== Fjoh_0514, DAHP synthetase I/KDSA, Flavobacterium johnsoniae ==

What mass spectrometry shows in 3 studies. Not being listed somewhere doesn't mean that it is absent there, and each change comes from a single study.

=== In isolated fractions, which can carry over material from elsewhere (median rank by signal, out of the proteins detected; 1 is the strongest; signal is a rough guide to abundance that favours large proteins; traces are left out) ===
cultured cells, soluble fraction | #150 of 2400 (1 study)
cultured cells, membranes | #250 of 1700 (2 studies)
cultured cells, culture medium | #280 of 1200 (1 study)
cultured cells, outer membrane | #380 of 1800 (1 study)